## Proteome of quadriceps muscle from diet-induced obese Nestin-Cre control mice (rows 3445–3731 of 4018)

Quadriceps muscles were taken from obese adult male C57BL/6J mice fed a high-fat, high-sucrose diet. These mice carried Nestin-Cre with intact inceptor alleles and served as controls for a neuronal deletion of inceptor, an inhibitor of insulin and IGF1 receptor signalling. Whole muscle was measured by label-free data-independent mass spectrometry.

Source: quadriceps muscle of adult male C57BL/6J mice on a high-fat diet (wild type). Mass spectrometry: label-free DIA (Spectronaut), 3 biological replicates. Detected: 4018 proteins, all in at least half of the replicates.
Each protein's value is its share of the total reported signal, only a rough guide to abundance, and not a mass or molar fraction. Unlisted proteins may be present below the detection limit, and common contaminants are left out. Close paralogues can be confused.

Heatr5b (HEAT repeat-containing protein 5B) [Q8C547]: 1.8 ppm; Enpp1 (Ectonucleotide pyrophosphatase/phosphodiesterase family member 1) [P06802]: 1.8 ppm; Maea (E3 ubiquitin-protein transferase MAEA) [Q4VC33]: 1.8 ppm, found in 2 of 3; Ctdp1 (RNA polymerase II subunit A C-terminal domain phosphatase) [Q7TSG2]: 1.8 ppm; Larp7 (La-related protein 7) [Q05CL8]: 1.8 ppm; Galk1 (Galactokinase) [Q9R0N0]: 1.8 ppm; U2surp (U2 snRNP-associated SURP motif-containing protein) [Q6NV83]: 1.8 ppm; Sgpp1 (Sphingosine-1-phosphate phosphatase 1) [Q9JI99]: 1.8 ppm; Baz1b (Tyrosine-protein kinase BAZ1B) [Q9Z277]: 1.8 ppm; Vps13d (Isoform of B1ART2, UBA domain-containing protein) [B1ART1]: 1.8 ppm; Snrpd2 (Small nuclear ribonucleoprotein Sm D2) [P62317]: 1.8 ppm; Cyp2d10 (Cytochrome P450 2D10) [P24456]: 1.8 ppm; Clpb (Mitochondrial disaggregase) [Q60649]: 1.8 ppm; Sart3 (Spliceosome associated factor 3, U4/U6 recycling protein) [Q9JLI8]: 1.8 ppm; Rsu1 (Ras suppressor protein 1) [Q01730]: 1.8 ppm; Cryzl1 (Quinone oxidoreductase-like protein 1) [Q921W4]: 1.8 ppm; Fdps (Farnesyl pyrophosphate synthase) [Q920E5]: 1.8 ppm; Dynlt3 (Dynein light chain Tctex-type 3) [P56387]: 1.8 ppm; Arhgap1 (Rho GTPase-activating protein 1) [Q5FWK3]: 1.8 ppm; Rabepk (Rab9 effector protein with kelch motifs) [Q8VCH5]: 1.8 ppm; Osbpl10 (Oxysterol-binding protein-related protein 10) [S4R1M9]: 1.8 ppm; Igkv1-110 (Ig-like domain-containing protein) [A0A0B4J1I0]: 1.8 ppm, found in 2 of 3; Use1 (Vesicle transport protein USE1) [Q9CQ56]: 1.8 ppm; Atp6v1h (V-type proton ATPase subunit H) [Q8BVE3]: 1.8 ppm; Psmd10 (26S proteasome non-ATPase regulatory subunit 10) [Q9Z2X2]: 1.8 ppm; Wdr73 (Integrator complex assembly factor WDR73) [Q9CWR1]: 1.8 ppm; Rpa1 (Replication protein A 70 kDa DNA-binding subunit) [Q8VEE4]: 1.8 ppm; Rabep1 (Rab GTPase-binding effector protein 1) [O35551]: 1.8 ppm.
Lipe (Hormone-sensitive lipase) [P54310]: 1.8 ppm; Cacybp (Calcyclin-binding protein) [Q9CXW3]: 1.8 ppm; Mios (GATOR2 complex protein MIOS) [Q8VE19]: 1.8 ppm; Sec11a (Signal peptidase complex catalytic subunit SEC11A) [Q9R0P6]: 1.8 ppm; Pelp1 (Proline-, glutamic acid- and leucine-rich protein 1) [Q9DBD5]: 1.8 ppm; Ndc1 (Nucleoporin NDC1) [Q8VCB1]: 1.8 ppm; Ramac (RNA guanine-N7 methyltransferase activating subunit) [Q9CQY2]: 1.8 ppm, found in 2 of 3; Hdgfl2 (Hepatoma-derived growth factor-related protein 2) [Q3UMU9]: 1.8 ppm; Pbdc1 (Protein PBDC1) [Q9D0B6]: 1.8 ppm; Pus1 (Pseudouridylate synthase 1 homolog) [Q9WU56]: 1.8 ppm, found in 2 of 3; Cyp2d26 (Isoform of Q8CIM7, Cytochrome P450 2D26) [A0A0R4IZY2]: 1.8 ppm; Gab1 (GRB2-associated-binding protein 1) [Q9QYY0]: 1.8 ppm, found in 2 of 3; Nadsyn1 (Glutamine-dependent NAD(+) synthetase) [Q711T7]: 1.7 ppm, found in 2 of 3; Ahctf1 (Protein ELYS) [Q8CJF7]: 1.7 ppm; Egln1 (Egl nine homolog 1) [Q91YE3]: 1.7 ppm; Tep1 (Telomerase protein component 1) [P97499]: 1.7 ppm; Rps6ka2 (Ribosomal protein S6 kinase alpha-2) [Q9WUT3]: 1.7 ppm; Scamp3 (Secretory carrier-associated membrane protein 3) [O35609]: 1.7 ppm; Gosr1 (Golgi SNAP receptor complex member 1) [O88630]: 1.7 ppm, found in 2 of 3; Washc4 (WASH complex subunit 4) [Q3UMB9]: 1.7 ppm; Nolc1 (Nucleolar and coiled-body phosphoprotein 1) [E9Q5C9]: 1.7 ppm, found in 2 of 3; Kif1a (Isoform of P33173, Kinesin-like protein KIF1A) [A0A087WQE8]: 1.7 ppm; Pla2g6 (85/88 kDa calcium-independent phospholipase A2) [P97819]: 1.7 ppm, found in 2 of 3; Dhcr7 (7-dehydrocholesterol reductase) [O88455]: 1.7 ppm, found in 2 of 3; Cstf1 (Cleavage stimulation factor subunit 1) [Q99LC2]: 1.7 ppm; Tcerg1 (Transcription elongation regulator 1) [Q8CGF7]: 1.7 ppm; Osbpl8 (Oxysterol-binding protein-related protein 8) [B9EJ86]: 1.7 ppm; Mpdz (Multiple PDZ domain protein) [Q8VBX6]: 1.7 ppm, found in 2 of 3.
Hprt1 (Hypoxanthine-guanine phosphoribosyltransferase) [P00493]: 1.7 ppm; Naa16 (N-alpha-acetyltransferase 16, NatA auxiliary subunit) [Q9DBB4]: 1.7 ppm, found in 2 of 3; Gnl1 (Guanine nucleotide-binding protein-like 1) [P36916]: 1.7 ppm; Stx18 (Syntaxin-18) [Q8VDS8]: 1.7 ppm, found in 2 of 3; Mapre1 (Microtubule-associated protein RP/EB family member 1) [Q61166]: 1.7 ppm; Retreg3 (Reticulophagy regulator 3) [Q9CQV4]: 1.7 ppm; Gnb4 (Guanine nucleotide-binding protein subunit beta-4) [P29387]: 1.7 ppm; Ap3d1 (AP-3 complex subunit delta-1) [O54774]: 1.7 ppm; MGI:1924672 (Glutaredoxin-like protein C5orf63 homolog) [Q9CWB7]: 1.7 ppm; Iqgap2 (Ras GTPase-activating-like protein IQGAP2) [Q3UQ44]: 1.7 ppm, found in 2 of 3; Depdc5 (GATOR1 complex protein DEPDC5) [P61460]: 1.7 ppm; Cpsf1 (Cleavage and polyadenylation specificity factor subunit 1) [Q9EPU4]: 1.7 ppm; Pafah1b3 (Platelet-activating factor acetylhydrolase IB subunit alpha1) [Q61205]: 1.7 ppm, found in 2 of 3; Rabggtb (Geranylgeranyl transferase type-2 subunit beta) [P53612]: 1.7 ppm; Lrrfip2 (Isoform of Q91WK0, Leucine-rich repeat flightless-interacting protein 2) [A0A0G2JFV5]: 1.7 ppm; Osbpl6 (Oxysterol-binding protein-related protein 6) [Q8BXR9]: 1.7 ppm; Rnf126 (E3 ubiquitin-protein ligase RNF126) [Q91YL2]: 1.7 ppm; Pgam5 (Serine/threonine-protein phosphatase PGAM5, mitochondrial) [Q8BX10]: 1.7 ppm, found in 2 of 3; Nup98 (Nuclear pore complex protein Nup98-Nup96) [Q6PFD9]: 1.7 ppm; Arhgef11 (Rho guanine nucleotide exchange factor (GEF) 11) [Q68FM7]: 1.7 ppm; Rptor (Isoform of Q8K4Q0, Regulatory-associated protein of mTOR) [A2ACM0]: 1.7 ppm; Gga3 (ADP-ribosylation factor-binding protein GGA3) [Q8BMI3]: 1.7 ppm; Flot1 (Flotillin-1) [O08917]: 1.7 ppm; Mrpl49 (Large ribosomal subunit protein mL49) [Q9CQ40]: 1.7 ppm; Dhx29 (ATP-dependent RNA helicase DHX29) [Q6PGC1]: 1.7 ppm; Ggct (Gamma-glutamylcyclotransferase) [Q9D7X8]: 1.6 ppm; Supt16h (FACT complex subunit SPT16) [Q920B9]: 1.6 ppm; Pcna (Proliferating cell nuclear antigen) [P17918]: 1.6 ppm, found in 2 of 3.
Thoc2 (THO complex subunit 2) [B1AZI6]: 1.6 ppm, found in 2 of 3; Trip6 (Thyroid receptor-interacting protein 6) [Q9Z1Y4]: 1.6 ppm; Atg7 (Ubiquitin-like modifier-activating enzyme ATG7) [Q9D906]: 1.6 ppm; Gspt1 (Eukaryotic peptide chain release factor GTP-binding subunit ERF3A) [Q8R050]: 1.6 ppm, found in 2 of 3; Arpc5 (Actin-related protein 2/3 complex subunit 5) [Q9CPW4]: 1.6 ppm; Rnmt (mRNA cap guanine-N(7) methyltransferase) [Q9D0L8]: 1.6 ppm; Rab11fip5 (Isoform of Q8R361, Rab11 family-interacting protein 5) [A0A0N4SW73]: 1.6 ppm; Ascc3 (Activating signal cointegrator 1 complex subunit 3) [E9PZJ8]: 1.6 ppm; Fubp3 (Isoform of Q3TIX6, Far upstream element (FUSE)-binding protein 3) [A2AJ72]: 1.6 ppm; Mrps11 (Small ribosomal subunit protein uS11m) [Q9DCA2]: 1.6 ppm, found in 2 of 3; Col14a1 (Collagen alpha-1(XIV) chain) [Q80X19]: 1.6 ppm; Cope (Coatomer subunit epsilon) [O89079]: 1.6 ppm; Elp4 (Elongator complex protein 4) [Q9ER73]: 1.6 ppm; Trip4 (Activating signal cointegrator 1) [Q9QXN3]: 1.6 ppm; Qrich1 (Transcriptional regulator QRICH1) [Q3UA37]: 1.6 ppm, found in 2 of 3; Dtymk (Thymidylate kinase) [P97930]: 1.6 ppm; Srsf1 (Serine/arginine-rich splicing factor 1) [Q6PDM2]: 1.6 ppm; Cyp20a1 (Cytochrome P450 20A1) [Q8BKE6]: 1.6 ppm; Prrc2c (Protein PRRC2C) [Q3TLH4]: 1.6 ppm; Mocs2 (Molybdopterin synthase catalytic subunit) [Q9Z223]: 1.6 ppm; Clip2 (CAP-Gly domain-containing linker protein 2) [Q9Z0H8]: 1.6 ppm; Lig3 (DNA ligase 3) [P97386]: 1.6 ppm; Ptpn21 (Tyrosine-protein phosphatase non-receptor type 21) [Q62136]: 1.6 ppm; Nol6 (Nucleolar protein 6) [Q8R5K4]: 1.6 ppm; Tmlhe (Trimethyllysine dioxygenase, mitochondrial) [Q91ZE0]: 1.6 ppm, found in 2 of 3; Nudt16l1 (Tudor-interacting repair regulator protein) [Q8VHN8]: 1.6 ppm, found in 2 of 3; Snx24 (Sorting nexin-24) [Q9CRB0]: 1.6 ppm; Ddx21 (Nucleolar RNA helicase 2) [Q9JIK5]: 1.6 ppm.
Emc7 (Endoplasmic reticulum membrane protein complex subunit 7) [Q9EP72]: 1.6 ppm; Slc4a7 (Isoform of Q8BTY2, Anion exchange protein) [A0A286YCS4]: 1.6 ppm; Actr1b (Beta-centractin) [Q8R5C5]: 1.6 ppm; Slain2 (SLAIN motif-containing protein 2) [Q8CI08]: 1.6 ppm, found in 2 of 3; Acot11 (Acyl-coenzyme A thioesterase 11) [Q8VHQ9]: 1.6 ppm; Lss (Lanosterol synthase) [Q8BLN5]: 1.5 ppm; Daam1 (Disheveled-associated activator of morphogenesis 1) [Q8BPM0]: 1.5 ppm; Hnrnph2 (Heterogeneous nuclear ribonucleoprotein H2) [P70333]: 1.5 ppm; Gigyf1 (GRB10-interacting GYF protein 1) [Q99MR1]: 1.5 ppm; Plxna2 (Plexin-A2) [P70207]: 1.5 ppm; Ublcp1 (Ubiquitin-like domain-containing CTD phosphatase 1) [Q8BGR9]: 1.5 ppm, found in 2 of 3; Tgfb1i1 (Transforming growth factor beta-1-induced transcript 1 protein) [Q62219]: 1.5 ppm, found in 2 of 3; Nop10 (H/ACA ribonucleoprotein complex subunit 3) [Q9CQS2]: 1.5 ppm, found in 2 of 3; Herpud2 (Homocysteine-responsive endoplasmic reticulum-resident ubiquitin-like domain member 2 protein) [Q9JJC9]: 1.5 ppm; Chd2 (Chromodomain-helicase-DNA-binding protein 2) [E9PZM4]: 1.5 ppm; Glyat (Glycine N-acyltransferase) [Q91XE0]: 1.5 ppm; Oard1 (ADP-ribose glycohydrolase OARD1) [Q8R5F3]: 1.5 ppm; Idi1 (Isopentenyl-diphosphate Delta-isomerase 1) [P58044]: 1.5 ppm; Rbm15 (RNA-binding protein 15) [Q0VBL3]: 1.5 ppm; Wdtc1 (WD and tetratricopeptide repeats protein 1) [Q80ZK9]: 1.5 ppm; B3glct (Beta-1,3-glucosyltransferase) [Q8BHT6]: 1.5 ppm; Arhgef17 (Rho guanine nucleotide exchange factor 17) [Q80U35]: 1.5 ppm; Svs1 (Amine oxidase) [Q6WIZ7]: 1.5 ppm, found in 2 of 3; Nudt15 (Nucleotide triphosphate diphosphatase NUDT15) [Q8BG93]: 1.5 ppm; Ppt1 (Palmitoyl-protein thioesterase 1) [O88531]: 1.5 ppm; Echdc2 (Enoyl-CoA hydratase domain-containing protein 2, mitochondrial) [Q3TLP5]: 1.5 ppm; Rasip1 (Ras-interacting protein 1) [Q3U0S6]: 1.5 ppm, found in 2 of 3; Luzp2 (Leucine zipper protein 2) [Q8BGY3]: 1.5 ppm.
Tpd52l1 (Tumor protein D53) [O54818]: 1.5 ppm, found in 2 of 3; Wdr13 (WD repeat-containing protein 13) [Q91V09]: 1.5 ppm; Glipr2 (Golgi-associated plant pathogenesis-related protein 1) [Q9CYL5]: 1.5 ppm, found in 2 of 3; Riox2 (Ribosomal oxygenase 2) [Q8CD15]: 1.5 ppm; Trappc10 (Trafficking protein particle complex subunit 10) [Q3TLI0]: 1.5 ppm; Fam234a (Protein FAM234A) [Q8C0Z1]: 1.5 ppm; Usp25 (Ubiquitin carboxyl-terminal hydrolase 25) [P57080]: 1.5 ppm; Rasgrp2 (RAS guanyl-releasing protein 2) [Q9QUG9]: 1.5 ppm; Commd7 (COMM domain-containing protein 7) [Q8BG94]: 1.5 ppm; Ints5 (Integrator complex subunit 5) [Q8CHT3]: 1.5 ppm; Znfx1 (NFX1-type zinc finger-containing protein 1) [Q8R151]: 1.5 ppm; Gatad2a (Transcriptional repressor p66 alpha) [Q8CHY6]: 1.5 ppm, found in 2 of 3; Gjc3 (Gap junction gamma-3 protein) [Q921C1]: 1.5 ppm, found in 2 of 3; Ppil1 (Peptidyl-prolyl cis-trans isomerase-like 1) [Q9D0W5]: 1.5 ppm; Cask (Peripheral plasma membrane protein CASK) [O70589]: 1.5 ppm; Aldh9a1 (4-trimethylaminobutyraldehyde dehydrogenase) [Q9JLJ2]: 1.5 ppm; Tsg101 (Tumor susceptibility gene 101 protein) [Q61187]: 1.5 ppm; Nudcd2 (NudC domain-containing protein 2) [Q9CQ48]: 1.5 ppm, found in 2 of 3; Psme2 (Proteasome activator complex subunit 2) [P97372]: 1.4 ppm; Oscp1 (Protein OSCP1) [Q8BHW2]: 1.4 ppm, found in 2 of 3; Abraxas2 (BRISC complex subunit Abraxas 2) [Q3TCJ1]: 1.4 ppm; Arf6 (ADP-ribosylation factor 6) [P62331]: 1.4 ppm, found in 2 of 3; Tor3a (Torsin-3A) [Q9ER38]: 1.4 ppm; Rbfox2 (RNA binding protein fox-1 homolog 2) [Q8BP71]: 1.4 ppm; Farp1 (FERM, ARHGEF and pleckstrin domain-containing protein 1) [F8VPU2]: 1.4 ppm; Cpm (Carboxypeptidase M) [Q80V42]: 1.4 ppm; Rhag (Ammonium transporter Rh type A) [Q9QUT0]: 1.4 ppm, found in 2 of 3; Armc8 (Armadillo repeat-containing protein 8) [Q9DBR3]: 1.4 ppm.
Smap1 (Stromal membrane-associated protein 1) [Q91VZ6]: 1.4 ppm; Ppwd1 (Peptidylprolyl isomerase domain and WD repeat-containing protein 1) [Q8CEC6]: 1.4 ppm, found in 2 of 3; Ptprd (Receptor-type tyrosine-protein phosphatase delta) [Q64487]: 1.4 ppm, found in 2 of 3; Eloa (Elongin-A) [Q8CB77]: 1.4 ppm, found in 2 of 3; Lpgat1 (Acyl-CoA:lysophosphatidylglycerol acyltransferase 1) [Q91YX5]: 1.4 ppm, found in 2 of 3; Rac3 (Ras-related C3 botulinum toxin substrate 3) [P60764]: 1.4 ppm; Josd2 (Josephin-2) [Q9CR30]: 1.4 ppm, found in 2 of 3; Tex10 (Testis-expressed protein 10) [Q3URQ0]: 1.4 ppm; Rad21 (Double-strand-break repair protein rad21 homolog) [Q61550]: 1.4 ppm; Znf330 (Zinc finger protein 330) [Q922H9]: 1.4 ppm, found in 2 of 3; Nagk (N-acetyl-D-glucosamine kinase) [Q9QZ08]: 1.4 ppm, found in 2 of 3; Gatad2b (Transcriptional repressor p66-beta) [Q8VHR5]: 1.4 ppm; Nceh1 (Neutral cholesterol ester hydrolase 1) [Q8BLF1]: 1.4 ppm; Grin3a (Glutamate receptor ionotropic, NMDA 3A) [A2AIR5]: 1.4 ppm, found in 2 of 3; Snrpa (U1 small nuclear ribonucleoprotein A) [Q62189]: 1.4 ppm; Bltp2 (Bridge-like lipid transfer protein family member 2) [Q5SYL3]: 1.4 ppm; H2-Ab1 (H-2 class II histocompatibility antigen, A beta chain) [P14483]: 1.4 ppm, found in 2 of 3; Rab3gap2 (Rab3 GTPase-activating protein non-catalytic subunit) [Q8BMG7]: 1.4 ppm, found in 2 of 3; Zzef1 (Isoform of Q5SSH7, Zinc finger ZZ-type and EF-hand domain-containing protein 1) [A0A140LJ04]: 1.3 ppm; Elp3 (Elongator complex protein 3) [Q9CZX0]: 1.3 ppm; Herc1 (HECT and RLD domain-containing E3 ubiquitin protein ligase family member 1) [E9PZP8]: 1.3 ppm; Rai14 (Ankycorbin) [Q9EP71]: 1.3 ppm, found in 2 of 3; Jup (Junction plakoglobin) [Q02257]: 1.3 ppm; Clic6 (Chloride intracellular channel protein 6) [Q8BHB9]: 1.3 ppm, found in 2 of 3; Mboat7 (Membrane-bound acylglycerophosphatidylinositol O-acyltransferase MBOAT7) [Q8CHK3]: 1.3 ppm; Ccdc43 (Coiled-coil domain-containing protein 43) [Q9CR29]: 1.3 ppm; Rsc1a1 (Regulatory solute carrier protein family 1 member 1) [Q9ER99]: 1.3 ppm; Smap2 (Stromal membrane-associated protein 2) [Q7TN29]: 1.3 ppm.
Miga2 (Mitoguardin 2) [Q8BK03]: 1.3 ppm; Iglc1 (Ig lambda-1 chain C region) [P01843]: 1.3 ppm; Ccdc97 (Coiled-coil domain-containing protein 97) [Q9DBT3]: 1.3 ppm; Osgep (tRNA N6-adenosine threonylcarbamoyltransferase) [Q8BWU5]: 1.3 ppm, found in 2 of 3; Acot8 (Acyl-coenzyme A thioesterase 8) [P58137]: 1.3 ppm; Mgam (Maltase-glucoamylase) [A0A571BF69]: 1.3 ppm; Vrk1 (Serine/threonine-protein kinase VRK1) [Q80X41]: 1.3 ppm; Parp10 (Protein mono-ADP-ribosyltransferase PARP10) [Q8CIE4]: 1.3 ppm; Ubtd2 (Ubiquitin domain-containing protein 2) [Q6PGH0]: 1.3 ppm; Nanp (N-acylneuraminate-9-phosphatase) [Q9CPT3]: 1.3 ppm; Nmt2 (Glycylpeptide N-tetradecanoyltransferase 2) [O70311]: 1.3 ppm; Tnpo1 (Transportin-1) [Q8BFY9]: 1.3 ppm; Endod1 (Endonuclease domain-containing 1 protein) [Q8C522]: 1.3 ppm; Pik3r4 (Phosphoinositide 3-kinase regulatory subunit 4) [Q8VD65]: 1.3 ppm; Mesd (LRP chaperone MESD) [Q9ERE7]: 1.3 ppm; Serpina6 (Corticosteroid-binding globulin) [Q06770]: 1.3 ppm; Anapc1 (Anaphase-promoting complex subunit 1) [P53995]: 1.3 ppm; Chmp6 (Charged multivesicular body protein 6) [P0C0A3]: 1.3 ppm; Plcl2 (Inactive phospholipase C-like protein 2) [Q8K394]: 1.3 ppm; Ube2q1 (Ubiquitin-conjugating enzyme E2 Q1) [Q7TSS2]: 1.3 ppm; Rufy3 (Protein RUFY3) [Q9D394]: 1.3 ppm; Pak3 (Serine/threonine-protein kinase PAK 3) [Q61036]: 1.3 ppm; Naa38 (N-alpha-acetyltransferase 38, NatC auxiliary subunit) [Q9D2U5]: 1.3 ppm; Shisa4 (Protein shisa-4) [Q8CA71]: 1.3 ppm, found in 2 of 3; Usp32 (Ubiquitin carboxyl-terminal hydrolase 32) [F8VPZ3]: 1.3 ppm, found in 2 of 3; Golgb1 (Golgi autoantigen, golgin subfamily b, macrogolgin 1) [E9PVZ8]: 1.3 ppm; Akap13 (A-kinase anchor protein 13) [E9Q394]: 1.3 ppm, found in 2 of 3; Znf207 (BUB3-interacting and GLEBS motif-containing protein ZNF207) [Q9JMD0]: 1.2 ppm.
Arvcf (Splicing regulator ARVCF) [P98203]: 1.2 ppm; Tmem87a (Transmembrane protein 87A) [Q8BXN9]: 1.2 ppm, found in 2 of 3; Larp1b (HTH La-type RNA-binding domain-containing protein) [F6U5V1]: 1.2 ppm; Fam210b (Protein FAM210B, mitochondrial) [Q9D8B6]: 1.2 ppm, found in 2 of 3; Pten (Phosphatidylinositol 3,4,5-trisphosphate 3-phosphatase and dual-specificity protein phosphatase PTEN) [O08586]: 1.2 ppm; Maz (Myc-associated zinc finger protein) [P56671]: 1.2 ppm, found in 2 of 3; Mtmr14 (Phosphatidylinositol-3,5-bisphosphate 3-phosphatase MTMR14) [Q8VEL2]: 1.2 ppm, found in 2 of 3; Eif1ax (Eukaryotic translation initiation factor 1A, X-chromosomal) [Q8BMJ3]: 1.2 ppm; Snw1 (SNW domain-containing protein 1) [Q9CSN1]: 1.2 ppm; Aadac (Arylacetamide deacetylase) [Q99PG0]: 1.2 ppm; Sirt3 (NAD-dependent protein deacetylase sirtuin-3) [Q8R104]: 1.2 ppm; Myoc (Myocilin) [O70624]: 1.2 ppm; Dnm2 (Dynamin-2) [P39054]: 1.2 ppm; Svip (Small VCP/p97-interacting protein) [Q3UZP4]: 1.2 ppm, found in 2 of 3; Eif4a3 (Eukaryotic initiation factor 4A-III) [Q91VC3]: 1.2 ppm; Ptpn23 (Tyrosine-protein phosphatase non-receptor type 23) [Q6PB44]: 1.2 ppm; Hdac2 (Histone deacetylase 2) [P70288]: 1.2 ppm; Slc25a25 (Mitochondrial adenyl nucleotide antiporter SLC25A25) [A2ASZ8]: 1.2 ppm; Sh3bgrl (Adapter Sh3bgrl) [Q9JJU8]: 1.2 ppm, found in 2 of 3; Ampd3 (AMP deaminase 3) [O08739]: 1.2 ppm, found in 2 of 3; Ppp1r1a (Protein phosphatase 1 regulatory subunit 1A) [Q9ERT9]: 1.2 ppm; Ythdf1 (YTH domain-containing family protein 1) [P59326]: 1.2 ppm; Rpa2 (Replication protein A 32 kDa subunit) [Q62193]: 1.2 ppm; Pnpla6 (Patatin-like phospholipase domain-containing protein 6) [Q3TRM4]: 1.2 ppm, found in 2 of 3; Fbxl15 (F-box/LRR-repeat protein 15) [Q91W61]: 1.2 ppm; Cpeb4 (Cytoplasmic polyadenylation element-binding protein 4) [Q7TN98]: 1.2 ppm; Uckl1 (Uridine-cytidine kinase-like 1) [Q91YL3]: 1.2 ppm; Mtmr9 (Myotubularin-related protein 9) [Q9Z2D0]: 1.2 ppm.
Mbl2 (Mannose-binding protein C) [P41317]: 1.2 ppm, found in 2 of 3; Exoc8 (Exocyst complex component 8) [Q6PGF7]: 1.2 ppm; Foxred1 (FAD-dependent oxidoreductase domain-containing protein 1) [Q3TQB2]: 1.2 ppm, found in 2 of 3; Tap2 (Antigen peptide transporter 2) [P36371]: 1.2 ppm, found in 2 of 3; Ppp1r11 (E3 ubiquitin-protein ligase PPP1R11) [Q8K1L5]: 1.2 ppm; Cdk4 (Cyclin-dependent kinase 4) [P30285]: 1.2 ppm; Rdh13 (Retinol dehydrogenase 13) [Q8CEE7]: 1.2 ppm; Alg9 (Alpha-1,2-mannosyltransferase ALG9) [Q8VDI9]: 1.2 ppm, found in 2 of 3; Xpo4 (Exportin-4) [Q9ESJ0]: 1.2 ppm, found in 2 of 3; Vps39 (Vam6/Vps39-like protein) [Q8R5L3]: 1.2 ppm; Klhl9/Klhl13 (Kelch-like protein 9) [Q6ZPT1]: 1.2 ppm, found in 2 of 3; Parp12 (Protein mono-ADP-ribosyltransferase PARP12) [Q8BZ20]: 1.2 ppm, found in 2 of 3; Stk25 (Serine/threonine-protein kinase 25) [Q9Z2W1]: 1.2 ppm; Ces2g (Carboxylic ester hydrolase) [E9PV38]: 1.1 ppm; Relch (Isoform of Q148V7, RAB11-binding protein RELCH) [E9QM90]: 1.1 ppm, found in 2 of 3; Echdc3 (Enoyl-CoA hydratase domain-containing protein 3, mitochondrial) [Q9D7J9]: 1.1 ppm; Nfic (Nuclear factor 1 C-type) [P70255]: 1.1 ppm; Arl6 (ADP-ribosylation factor-like protein 6) [O88848]: 1.1 ppm; Srp72 (Signal recognition particle subunit SRP72) [F8VQC1]: 1.1 ppm; Ankh (Mineralization regulator ANKH) [Q9JHZ2]: 1.1 ppm, found in 2 of 3; Vcan (Versican core protein) [Q62059]: 1.1 ppm; Vkorc1l1 (Vitamin K epoxide reductase complex subunit 1-like protein 1) [Q6TEK5]: 1.1 ppm, found in 2 of 3; Rint1 (RAD50-interacting protein 1) [Q8BZ36]: 1.1 ppm; Paqr9 (Membrane progesterone receptor epsilon) [Q6TCG2]: 1.1 ppm, found in 2 of 3; Trmt1 (tRNA (guanine(26)-N(2))-dimethyltransferase) [Q3TX08]: 1.1 ppm; Vcpip1 (Deubiquitinating protein VCPIP1) [Q8CDG3]: 1.1 ppm, found in 2 of 3; Rab5c (Ras-related protein Rab-5C) [P35278]: 1.1 ppm; Rasa3 (Ras GTPase-activating protein 3) [Q60790]: 1.1 ppm.
Hbq1b (GLOBIN domain-containing protein) [Q3U0A6]: 1.1 ppm, found in 2 of 3; Ubr5 (E3 ubiquitin-protein ligase UBR5) [Q80TP3]: 1.1 ppm; Aqr (RNA helicase aquarius) [Q8CFQ3]: 1.1 ppm; Agfg2 (Arf-GAP domain and FG repeat-containing protein 2) [Q80WC7]: 1.1 ppm; Snrnp40 (U5 small nuclear ribonucleoprotein 40 kDa protein) [Q6PE01]: 1.1 ppm; Otulin (Ubiquitin thioesterase otulin) [Q3UCV8]: 1.1 ppm; Wdr91 (WD repeat-containing protein 91) [Q7TMQ7]: 1.1 ppm, found in 2 of 3.